Proteome of Pseudomonas putida KT2440 with CRISPRi knockdown of PP_0368, PP_0812, PP_0815 and PP_2136, versus a control strain

This isoprenol-producing Pseudomonas putida KT2440 strain carries a CRISPR interference array that represses four genes. PP_0368 encodes an acyl-CoA dehydrogenase, PP_0812 and PP_0815 encode subunits of the cytochrome bo3 ubiquinol oxidase, and PP_2136 encodes FadB, the multifunctional enzyme of fatty acid beta-oxidation. It is compared with a control strain from the same automated workflow.

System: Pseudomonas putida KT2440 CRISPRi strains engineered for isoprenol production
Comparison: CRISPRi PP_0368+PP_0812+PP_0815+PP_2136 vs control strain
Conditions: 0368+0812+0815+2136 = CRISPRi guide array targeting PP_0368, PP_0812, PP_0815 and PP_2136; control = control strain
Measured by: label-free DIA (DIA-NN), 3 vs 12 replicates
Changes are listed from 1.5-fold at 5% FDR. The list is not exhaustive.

Of 1888 proteins tested, 99 were higher and 160 lower in “0368+0812+0815+2136” than in “control”.

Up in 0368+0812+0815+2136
pntAA (proton-translocating NAD(P)(+) transhydrogenase) [A0A140FVX4]: 17-fold, q=6e-05; PP_2006 (TULIP family P47-like protein) [Q88LC9]: 16-fold, q=0.0003; fadH (2,4-dienoyl-CoA reductase) [Q88LC7]: 8.6-fold, q=2e-05; yfcH (Conserved protein with NAD(P)-binding Rossmann-fold domain) [Q88PV5]: 7.5-fold, q=0.003; pntB (NAD(P) transhydrogenase subunit beta) [Q88RH4]: 7.3-fold, q=0.0002; fpvA (Outer membrane ferripyoverdine receptor FpvA, TonB-dependent) [Q88F81]: 6.6-fold, q=0.002; phnW (2-aminoethylphosphonate--pyruvate transaminase) [Q88KT0]: 5.8-fold, q=0.0002; PP_3923 (Phosphoglycerate mutase) [Q88G03]: 5.5-fold, q=0.005; PP_3924 (SCP2 domain-containing protein) [Q88G02]: 5.4-fold, q=0.0006; hyi (Hydroxypyruvate isomerase) [Q88F02]: 5.4-fold, q=0.02; PP_2792 (DUF6285 domain-containing protein) [Q88J57]: 5.3-fold, q=2e-07; PP_2794 (Oxidoreductase, short chain dehydrogenase/reductase family) [Q88J55]: 5.2-fold, q=0.0004; PP_2793 (Acyl-CoA dehydrogenase family protein) [Q88J56]: 4.6-fold, q=0.0001; PP_2144 (Transcriptional regulator, TetR family) [Q88KZ5]: 4.5-fold, q=7e-05; PP_2884 (XRE family transcriptional regulator) [Q88IW5]: 4.2-fold, q=0.006; ybgJ (Allophanate hydrolase subunit) [Q88E90]: 4-fold, q=0.04; PP_4362 (HPt domain-containing protein) [Q88EU1]: 3.9-fold, q=0.03; PP_3775 (Sarcosine oxidase) [Q88GE9]: 3.8-fold, q=0.0008; phnX (Phosphonoacetaldehyde hydrolase) [Q88KT1]: 3.8-fold, q=0.0004; ruvA (Holliday junction branch migration complex subunit RuvA) [Q88NJ1]: 3.5-fold, q=0.04; PP_4785 (Sel1 repeat family protein) [Q88DN9]: 3.4-fold, q=0.001; PP_2791 (Aminoglycoside phosphotransferase) [Q88J58]: 3.4-fold, q=0.0009; PP_2380 (Transporter) [Q88KB0]: 3.4-fold, q=0.002; PP_3535 (Glutathione hydrolase proenzyme) [Q88H30]: 3.4-fold, q=0.02; cioA (Ubiquinol oxidase subunit I, cyanide insensitive) [Q88E17]: 3.3-fold, q=0.01; proC (Pyrroline-5-carboxylate reductase) [Q88GE6]: 3.2-fold, q=8e-05; PP_0619 (Branched-chain amino acid ABC transporter, periplasmic amino acid-binding protein) [Q88Q76]: 3.2-fold, q=0.04.
PP_0544 (Arginine/agmatine antiporter) [Q88QF0]: 3.2-fold, q=0.007; PP_3705 (GAF domain-containing protein) [Q88GL6]: 3.1-fold, q=2e-05; PP_3108 (Rhs-related protein) [Q88I91]: 3.1-fold, q=3e-05; PP_4616 (YebG family protein) [Q88E52]: 3.1-fold, q=0.02; PP_2325 (2-dehydropantoate 2-reductase) [Q88KG5]: 3-fold, q=0.03; PP_3126 (Polysaccharide exported protein) [Q88I75]: 3-fold, q=0.02; PP_3106 (Gp5/Type VI secretion system Vgr protein OB-fold domain-containing protein) [Q88I93]: 3-fold, q=0.006; ansB (Glutaminase-asparaginase) [Q88K39]: 2.9-fold, q=8e-06; PP_4817 (MaoC domain protein) [Q88DK8]: 2.9-fold, q=6e-06; cumA (Multicopper oxidase) [Q88P19]: 2.8-fold, q=0.02; ccoO-I (Cytochrome c oxidase subunit, cbb3-type) [Q88F48]: 2.7-fold, q=0.002; PP_3950 (Methyl-accepting chemotaxis transducer) [Q88FX6]: 2.7-fold, q=0.03; PP_4260 (FixH family protein) [Q88F39]: 2.6-fold, q=0.006; exbB (Biopolymer transport protein ExbB) [Q88C77]: 2.5-fold, q=0.04; PP_4310 (Hydantoin racemase) [Q88EZ0]: 2.5-fold, q=8e-06; aspA (Aspartate ammonia-lyase) [Q88C45]: 2.5-fold, q=0.01; PP_0913 (Imelysin-like domain-containing protein) [Q88PD7]: 2.4-fold, q=1e-05; yejF (Microcin C transporter-ATP binding subunit) [Q88FE7]: 2.4-fold, q=0.02; PP_5392 (Beta-propeller fold lactonase family protein) [Q88BZ1]: 2.4-fold, q=0.01; PP_1816 (Alcohol dehydrogenase, zinc-containing) [Q88LW1]: 2.4-fold, q=0.01; PP_4470 (Transcriptional regulator (Arc domain-containing)) [Q88EJ2]: 2.4-fold, q=0.04; PP_1235 (thioredoxin-dependent peroxiredoxin) [Q88NH4]: 2.4-fold, q=0.007; PP_1057 (Transcriptional regulator, PadR family) [Q88NZ6]: 2.4-fold, q=0.03; PP_3699 (Uncharacterized protein) [Q88GM2]: 2.3-fold, q=0.04; ydcS (Polyamine ABC transporter, periplasmic polyamine-binding protein) [Q88MT2]: 2.3-fold, q=0.03; PP_1806 (Arabinose 5-phosphate isomerase) [Q88LX1]: 2.3-fold, q=0.03; PP_1348 (8-oxo-dGTP diphosphatase) [Q88N67]: 2.3-fold, q=0.03.
PP_1959 (Uncharacterized protein) [Q88LH3]: 2.2-fold, q=0.01; PP_4554 (Activator of Hsp90 ATPase homologue 1-like C-terminal domain-containing protein) [Q88EB2]: 2.2-fold, q=0.02; PP_4203 (Electron transfer flavoprotein-ubiquinone oxidoreductase) [Q88F95]: 2.2-fold, q=9e-08; PP_0203 (Dipeptidase) [Q88RC9]: 2.1-fold, q=0.03; PP_1190 (DUF1456 family protein) [Q88NL7]: 2.1-fold, q=0.04; PP_2528 (O-acetylhomoserine (Thiol)-lyase) [Q88JW9]: 2-fold, q=0.001; mqo2 (Probable malate:quinone oxidoreductase 2) [Q88NF9]: 2-fold, q=6e-06; PP_5329 (Phosphate-binding protein) [Q88C54]: 2-fold, q=0.04; PP_4867 (Branched-chain amino acid ABC transporter, periplasmic amino acid-binding protein (BraC-like)) [Q88DF8]: 2-fold, q=9e-06; PP_0887 (histidine kinase) [Q88PG3]: 2-fold, q=0.05; fliL (Flagellar protein FliL) [Q88EU4]: 1.9-fold, q=0.04; surE (5'-nucleotidase SurE) [Q88MF1]: 1.9-fold, q=0.04; PP_1246 (Uncharacterized protein) [Q88NG3]: 1.9-fold, q=0.05; PP_1389 (Oxaloacetate decarboxylase) [Q88N27]: 1.8-fold, q=0.01; eutB (Ethanolamine ammonia-lyase large subunit) [Q88QF1]: 1.8-fold, q=0.02; PP_5737 (Uncharacterized protein) [A0A140FWU0]: 1.7-fold, q=0.05; PP_0765 (Adhesin) [Q88PT3]: 1.7-fold, q=0.03; PP_4315 (Enzyme) [Q88EY5]: 1.7-fold, q=0.0003; cspD (Cold shock-like protein CspD) [Q88FS3]: 1.7-fold, q=0.0007; PP_1633 (Quorum-sensing-regulated virulence factor) [Q88ME0]: 1.7-fold, q=0.008; PP_4448 (Helicase HerA central domain-containing protein) [Q88EL4]: 1.7-fold, q=0.003; PP_3706 (ATP-grasp fold RimK-type domain-containing protein) [Q88GL5]: 1.7-fold, q=0.0004; pdxJ (Pyridoxine 5'-phosphate synthase) [Q88MY2]: 1.7-fold, q=0.001; pucM (5-hydroxyisourate hydrolase) [Q88F14]: 1.7-fold, q=0.02; artJ (L-arginine ABC transporter-periplasmic binding subunit) [Q88R52]: 1.7-fold, q=0.0003; PP_1230 (DUF945 domain-containing protein) [Q88NH9]: 1.7-fold, q=0.0009; PP_3382 (Gluconate 2-dehydrogenase cytochrome c subunit) [Q88HH6]: 1.6-fold, q=0.002.
urtA (Urea ABC transporter, periplasmic protein) [Q88DI4]: 1.6-fold, q=0.0008; PP_2238 (Metallopeptidase) [Q88KQ2]: 1.6-fold, q=0.02; kdsD (Arabinose 5-phosphate isomerase) [Q88P95]: 1.6-fold, q=0.03; PP_2308 (Acyl-CoA thioesterase II) [Q88KI2]: 1.6-fold, q=0.03; PP_1666 (DUF2066 domain-containing protein) [Q88MA8]: 1.6-fold, q=0.04; PP_5395 (N(4)-bis(aminopropyl)spermidine synthase C-terminal domain-containing protein) [Q88BY9]: 1.6-fold, q=7e-05; yhdW (Amino-acid ABC transporter-binding protein YhdW) [Q88NB5]: 1.5-fold, q=0.0006; sbp-I (Sulfate ABC transporter) [Q88EZ5]: 1.5-fold, q=0.0003; spuD (Spermidine/putrescine ABC transporter-periplasmic subunit) [Q88CJ9]: 1.5-fold, q=1e-05; regA (Photosynthetic apparatus regulatory protein RegA) [Q88PG2]: 1.5-fold, q=0.002; kdsC (3-deoxy-D-manno-octulosonate 8-phosphate phosphatase KdsC) [Q88P96]: 1.5-fold, q=0.04; PP_3904 (Transcriptional regulator) [Q88G22]: 1.5-fold, q=0.004; rhlB (ATP-dependent RNA helicase RhlB) [Q88NB7]: 1.5-fold, q=0.01; nagZ (Beta-hexosaminidase) [Q88KZ4]: 1.5-fold, q=0.004.

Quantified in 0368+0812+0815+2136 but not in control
PP_2379 (Cytochrome oxidase biogenesis protein) [Q88KB1]: 3/3 replicates; PP_5008 (Poly granule-associated protein) [Q88D20]: 3/3 replicates; PP_3804 (Metal ABC transporter substrate-binding protein) [Q88GC0]: 3/3 replicates; PP_3802 (Cation ABC transporter, ATP-binding protein) [Q88GC2]: 3/3 replicates.

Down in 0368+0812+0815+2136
aldB-II (Aldehyde dehydrogenase) [Q88JG9]: 350-fold, q=2e-09; fadB (Fatty acid oxidation complex subunit alpha) [Q88L02]: 30-fold, q=6e-08; emrA (Multidrug efflux transport system-membrane fusion protein) [Q88H16]: 22-fold, q=8e-11; PP_0368 (Acyl-CoA dehydrogenase) [Q88QW6]: 19-fold, q=3e-13; cyoA (Ubiquinol oxidase subunit 2) [Q88PN7]: 18-fold, q=8e-14; pqqB (Coenzyme PQQ synthesis protein B) [Q88QV5]: 13-fold, q=9e-08; PP_0375 (Prolyl oligopeptidase family protein) [Q88QV9]: 12-fold, q=7e-08; aceA (Isocitrate lyase) [Q88FI0]: 9.7-fold, q=3e-06; fadA (3-ketoacyl-CoA thiolase) [Q88L01]: 8.8-fold, q=8e-07; PP_4911 (ABC-type transport auxiliary lipoprotein component domain-containing protein) [Q88DB6]: 7.6-fold, q=8e-07; PP_4856 (Bacterioferritin) [Q88DG9]: 7.1-fold, q=8e-05; pqqC (Pyrroloquinoline-quinone synthase) [Q88QV6]: 6.7-fold, q=8e-11; PP_5700 (Ribosomal subunit interface protein) [A0A140FWQ2]: 6-fold, q=0.0001; PP_1658 (Nucleoprotein/polynucleotide-associated enzyme) [Q88MB6]: 5.9-fold, q=0.0007; dadA2 (D-amino acid dehydrogenase 2) [Q88CB1]: 5.6-fold, q=8e-07; PP_5458 (Secreted protein) [A0A140FW08]: 5.2-fold, q=0.001; capB (Cold shock protein CapB) [Q88NV5]: 5.1-fold, q=4e-06; sucD (Succinate--CoA ligase) [Q88FB3]: 4.4-fold, q=4e-12.
PP_2663 (GfdT protein) [Q88JI6]: 4.2-fold, q=0.001; deaD (ATP-dependent RNA helicase DeaD) [Q88LR1]: 3.9-fold, q=7e-08; gcvP1 (Glycine dehydrogenase (decarboxylating) 1) [Q88P65]: 3.9-fold, q=1e-05; sucC (Succinate--CoA ligase [ADP-forming] subunit beta) [Q88FB2]: 3.8-fold, q=2e-13; valS (Valine--tRNA ligase) [Q88P76]: 3.7-fold, q=2e-11; mmsA-I (methylmalonate-semialdehyde dehydrogenase (CoA acylating)) [Q88Q97]: 3.6-fold, q=1e-05; lpdV (Dihydrolipoyl dehydrogenase) [Q88EP9]: 3.6-fold, q=0.009; PP_0168 (Surface adhesion protein) [Q88RG2]: 3.4-fold, q=0.003; flgG (Flagellar basal-body rod protein FlgG) [Q88ER8]: 3.3-fold, q=0.03; ptxD (Phosphonate dehydrogenase) [Q88HI1]: 3.2-fold, q=7e-07; mmsB (3-hydroxyisobutyrate dehydrogenase) [Q88E02]: 3-fold, q=6e-06; dadX (Alanine racemase, catabolic) [Q88CB2]: 2.9-fold, q=0.03; gtsC (Mannose/glucose ABC transporter, permease protein) [Q88P36]: 2.8-fold, q=0.0007; kguE (Epimerase) [Q88HH8]: 2.8-fold, q=3e-06; PP_2220 (C4-type zinc finger protein, DksA/TraR family) [Q88KS0]: 2.7-fold, q=0.009; PP_2052 (Bifunctional enzyme: sugar-phosphatase/mannitol-1-phosphate 5-dehydrogenase) [Q88L83]: 2.7-fold, q=0.0006; PP_0596 (Omega-amino acid--pyruvate aminotransferase) [Q88Q98]: 2.7-fold, q=8e-06; bkdAB (Branched-chain alpha-keto acid dehydrogenase complex, beta subunit) [Q88EQ1]: 2.7-fold, q=0.001.
PP_0085 (DUF883 domain-containing protein) [Q88RP4]: 2.6-fold, q=0.02; rluD (Pseudouridine synthase) [A0A140FVZ6]: 2.6-fold, q=0.0006; fdhE (Protein FdhE homolog) [Q88QJ9]: 2.6-fold, q=0.01; PP_2059 (UPF0337 protein PP_2059) [Q88L76]: 2.5-fold, q=0.03; recN (DNA repair protein RecN) [Q88DU0]: 2.5-fold, q=0.0008; kguK (2-ketogluconokinase) [Q88HH9]: 2.5-fold, q=3e-06; folC (Dihydrofolate synthase/folylpolyglutamate synthase) [Q88LD8]: 2.5-fold, q=0.006; phoP (Two component system DNA-binding transcriptional dual regulator) [Q88NM1]: 2.5-fold, q=9e-08; ydiJ (D-2-hydroxyglutarate dehydrogenase) [Q88EH0]: 2.4-fold, q=0.004; opdH (Tricarboxylate-specific outer membrane porin) [Q88MZ9]: 2.4-fold, q=0.04; PP_4682 (Uncharacterized protein) [Q88DY6]: 2.2-fold, q=0.01; gcvH1 (Glycine cleavage system H protein 1) [Q88P64]: 2.2-fold, q=0.01; mmsA-II (methylmalonate-semialdehyde dehydrogenase (CoA acylating)) [Q88E01]: 2.2-fold, q=7e-06; PP_1272 (Multidrug efflux MFS membrane fusion protein) [Q88NE0]: 2.2-fold, q=0.0002; PP_4707 (OsmY-related protein) [Q88DW1]: 2.1-fold, q=0.02; acnA-II (aconitate hydratase) [Q88KF4]: 2.1-fold, q=4e-06; phoQ (histidine kinase) [Q88NM0]: 2.1-fold, q=4e-06; pyrF (Orotidine 5'-phosphate decarboxylase) [Q88LW2]: 2.1-fold, q=0.0005.
PP_2907 (DNA-binding response regulator) [Q88IU2]: 2.1-fold, q=1e-05; PP_2257 (Aerotaxis receptor) [Q88KN3]: 2-fold, q=0.01; oprB-I (Carbohydrate-selective porin) [Q88P34]: 2-fold, q=2e-05; nrdB (Ribonucleoside-diphosphate reductase subunit beta) [Q88NN0]: 2-fold, q=0.003; ycfJ (Regulator of flagellation) [Q88PL3]: 2-fold, q=3e-07; dut (Deoxyuridine 5'-triphosphate nucleotidohydrolase) [Q88C95]: 2-fold, q=0.02; yqeF (Acetyl-CoA acetyltransferase) [Q88E32]: 2-fold, q=0.02; PP_5710 (Lipoprotein) [A0A140FWR3]: 2-fold, q=0.01; algB (Alginate biosynthesis transcriptional regulatory protein AlgB) [Q88RJ6]: 2-fold, q=0.001; oprH (Outer membrane protein H1) [Q88NM2]: 1.9-fold, q=9e-05; gnuK (Gluconokinase) [Q88HE4]: 1.9-fold, q=0.0003; PP_0615 (Branched-chain amino acid ABC transporter, ATP-binding protein) [Q88Q80]: 1.9-fold, q=0.01; pabA (Aminodeoxychorismate synthase / para-aminobenzoate synthase multi-enzyme complex) [Q88QR8]: 1.9-fold, q=1e-05; PP_0017 (Transcriptional regulator) [Q88RW2]: 1.9-fold, q=0.0001; dedD (Cell division protein) [Q88LD7]: 1.9-fold, q=0.005; PP_0019 (Transcriptional regulator) [Q88RW0]: 1.9-fold, q=0.04; bkdB (Dihydrolipoamide acetyltransferase component of pyruvate dehydrogenase complex) [Q88EQ0]: 1.9-fold, q=0.04; PP_3145 (DUF3313 domain-containing protein) [Q88I56]: 1.9-fold, q=0.02.
prpB (2-methylisocitrate lyase) [Q88KF6]: 1.8-fold, q=2e-07; PP_2233 (Hydrolase, isochorismatase family) [Q88KQ7]: 1.8-fold, q=0.007; ybiT (ATP-binding component of a transport system) [Q88IR3]: 1.8-fold, q=1e-05; folB (7,8-dihydroneopterin aldolase) [Q88QU4]: 1.8-fold, q=0.03; spuB (Glutamylpolyamine synthetase) [Q88CJ7]: 1.8-fold, q=7e-06; cyoB (Cytochrome bo(3) ubiquinol oxidase subunit 1) [Q88PN6]: 1.8-fold, q=0.0006; ibpA (Small heat shock protein IbpA) [Q88LF1]: 1.8-fold, q=0.0002; iscU (Iron-sulfur cluster assembly scaffold protein IscU) [Q88PK7]: 1.8-fold, q=0.02; ptxS (HTH-type transcriptional regulator PtxS) [Q88HH7]: 1.8-fold, q=0.001; parC (DNA topoisomerase 4 subunit A) [Q88DB5]: 1.7-fold, q=1e-05; prpF (Aconitate isomerase) [Q88KF3]: 1.7-fold, q=1e-05; nadA (Quinolinate synthase) [Q88NH8]: 1.7-fold, q=0.003; nrdA (Ribonucleoside-diphosphate reductase) [Q88NM8]: 1.7-fold, q=1e-06; rluB (Pseudouridine synthase) [A0A140FWP7]: 1.7-fold, q=0.0001; rpsD (Small ribosomal subunit protein uS4) [Q88QL2]: 1.7-fold, q=2e-05; rpsH (Small ribosomal subunit protein uS8) [Q88QM1]: 1.7-fold, q=8e-07; nuoE (NADH-quinone oxidoreductase subunit E) [Q88FH4]: 1.7-fold, q=0.02; rpsJ (Small ribosomal subunit protein uS10) [Q88QN6]: 1.7-fold, q=1e-05.
rpsQ (Small ribosomal subunit protein uS17) [Q88QM6]: 1.7-fold, q=4e-06; PP_2182 (ProQ/FinO domain-containing protein) [Q88KV7]: 1.7-fold, q=0.004; gtsB (Mannose/glucose ABC transporter, permease protein) [Q88P37]: 1.7-fold, q=0.001; sucA (oxoglutarate dehydrogenase (succinyl-transferring)) [Q88FA9]: 1.7-fold, q=4e-07; rpmF (Large ribosomal subunit protein bL32) [Q88LL9]: 1.7-fold, q=0.0007; rpsE (Small ribosomal subunit protein uS5) [Q88QL8]: 1.7-fold, q=3e-06; ygaU (Regulator of murein cross-linking) [Q88R76]: 1.7-fold, q=0.0009; rhlE (ATP-dependent RNA helicase RhlE) [Q88D48]: 1.6-fold, q=2e-06; PP_1964 (dGMP, dTMP, dhydroxyCMP kinase) [Q88LG8]: 1.6-fold, q=0.006; ppa (Inorganic pyrophosphatase) [Q88QF6]: 1.6-fold, q=0.0006; rpsL (Small ribosomal subunit protein uS12) [Q88QP0]: 1.6-fold, q=6e-05; PP_1503 (DUF4398 domain-containing protein) [Q88MR6]: 1.6-fold, q=0.04; acsA1 (Acetyl-coenzyme A synthetase 1) [Q88EH6]: 1.6-fold, q=0.005; rpsT (Small ribosomal subunit protein bS20) [Q88Q95]: 1.6-fold, q=0.0001; accA (Acetyl-coenzyme A carboxylase carboxyl transferase subunit alpha) [Q88MG4]: 1.6-fold, q=4e-05; rplL (Large ribosomal subunit protein bL12) [P0A157]: 1.6-fold, q=0.0008; rpsP (Small ribosomal subunit protein bS16) [Q88MV6]: 1.6-fold, q=7e-05; rpsN (Small ribosomal subunit protein uS14) [Q88QM2]: 1.6-fold, q=0.0001.
hpd (4-hydroxyphenylpyruvate dioxygenase) [Q88HC7]: 1.6-fold, q=1e-05; PP_4770 (DUF2076 domain-containing protein) [Q88DQ3]: 1.6-fold, q=0.0003; rpsO (Small ribosomal subunit protein uS15) [Q88DV9]: 1.6-fold, q=0.0005; acnA-I (Aconitate hydratase) [Q88L24]: 1.6-fold, q=6e-05; rplK (Large ribosomal subunit protein uL11) [Q88QP5]: 1.6-fold, q=2e-05; PP_4776 (AsnC family transcriptional regulator) [Q88DP7]: 1.6-fold, q=0.003; iscS (Cysteine desulfurase IscS) [Q88PK8]: 1.6-fold, q=3e-05; rpmH (Large ribosomal subunit protein bL34) [P0A161]: 1.6-fold, q=0.001; sucB (Dihydrolipoyllysine-residue succinyltransferase component of 2-oxoglutarate dehydrogenase complex) [Q88FB0]: 1.6-fold, q=5e-08; rplU (Large ribosomal subunit protein bL21) [Q88Q10]: 1.6-fold, q=3e-05; PP_1502 (OmpA family protein) [Q88MR7]: 1.6-fold, q=0.002; PP_5658 (Uncharacterized protein) [A0A140FWK7]: 1.6-fold, q=0.03; nuoI (NADH-quinone oxidoreductase subunit I) [Q88FH0]: 1.6-fold, q=0.0003; PP_1478 (Xenobiotic reductase) [Q88MU0]: 1.6-fold, q=8e-07; PP_0129 (diguanylate cyclase) [Q88RK0]: 1.6-fold, q=0.0001; clpA (ATP-dependent serine protease) [Q88FS5]: 1.6-fold, q=0.0006; accD (Acetyl-coenzyme A carboxylase carboxyl transferase subunit beta) [Q88LD9]: 1.6-fold, q=4e-06; rlmG (Ribosomal RNA large subunit methyltransferase G) [Q88E20]: 1.6-fold, q=0.03.
rplS (Large ribosomal subunit protein bL19) [Q88MV3]: 1.5-fold, q=1e-05; rpsM (Small ribosomal subunit protein uS13) [Q88QL3]: 1.5-fold, q=7e-05; ilvH (Acetolactate synthase small subunit) [Q88DY9]: 1.5-fold, q=1e-05; fklB-I (Peptidyl-prolyl cis-trans isomerase) [Q88Q14]: 1.5-fold, q=0.0003; rpsI (Small ribosomal subunit protein uS9) [Q88N96]: 1.5-fold, q=0.0001; rpsF (Small ribosomal subunit protein bS6) [Q88DE8]: 1.5-fold, q=3e-05; prpC (Citrate synthase) [Q88KF5]: 1.5-fold, q=0.003; rpsB (Small ribosomal subunit protein uS2) [Q88MI0]: 1.5-fold, q=3e-05; rplD (Large ribosomal subunit protein uL4) [Q88QN4]: 1.5-fold, q=0.0002; rpmB (Large ribosomal subunit protein bL28) [Q88C99]: 1.5-fold, q=4e-05; nuoH (NADH-quinone oxidoreductase subunit H) [Q88FH1]: 1.5-fold, q=0.005; rplC (Large ribosomal subunit protein uL3) [Q88QN5]: 1.5-fold, q=6e-06; rplV (Large ribosomal subunit protein uL22) [Q88QN0]: 1.5-fold, q=0.003; gltB (L-glutamate synthase(NADPH) alpha subunit) [Q88CV4]: 1.5-fold, q=0.0005; PP_3492 (Short-chain acyl-CoA dehydrogenase) [Q88H69]: 1.5-fold, q=0.001; PP_0346 (Heptose kinase WapQ) [Q88QY8]: 1.5-fold, q=0.04; lon-II (Lon protease) [Q88KI8]: 1.5-fold, q=7e-06; rpsG (Small ribosomal subunit protein uS7) [Q88QN9]: 1.5-fold, q=2e-05.

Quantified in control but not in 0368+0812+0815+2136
pedE (Quinoprotein alcohol dehydrogenase PedE) [Q88JH5]: 12/12 replicates; PP_1399 (Heme utilization protein) [Q88N17]: 12/12 replicates; pqqE (PqqA peptide cyclase) [Q88QV8]: 12/12 replicates; PP_2662 (Porin domain-containing protein) [Q88JI7]: 11/12 replicates; PP_2668 (ABC efflux transporter, ATP-binding protein) [Q88JI1]: 12/12 replicates; agmR (Glycerol metabolism activator) [Q88JI4]: 11/12 replicates; PP_2666 (Rhodanese domain-containing protein) [Q88JI3]: 12/12 replicates; glnQ (Glutamine transport ATP-binding protein GlnQ) [Q88D07]: 12/12 replicates; PP_2678 (Hydrolase) [Q88JH1]: 10/12 replicates; potF-IV (Putrescine-binding periplasmic protein) [Q88C42]: 10/12 replicates; PP_2664 (histidine kinase) [Q88JI5]: 10/12 replicates; PP_1418 (Tricarboxylate transport protein TctC) [Q88N00]: 12/12 replicates; PP_2677 (Quinoprotein dehydrogenase-associated SoxYZ-like carrier) [Q88JH2]: 11/12 replicates; PP_1245 (SH3b domain-containing protein) [Q88NG4]: 11/12 replicates; PP_1273 (Multidrug efflux MFS outer membrane protein) [Q88ND9]: 11/12 replicates; PP_2906 (histidine kinase) [Q88IU3]: 10/12 replicates.

Three of the targets dropped: FadB about 30-fold, with the co-transcribed thiolase FadA also down, cyoA about 18-fold and PP_0368 about 19-fold. The cyanide-insensitive oxidase subunit cioA and the NAD(P) transhydrogenase rose. Many components of the PQQ-dependent alcohol oxidation system fell or were detected only in the control, including PedE, PQQ synthesis proteins and neighbouring genes of the ped cluster.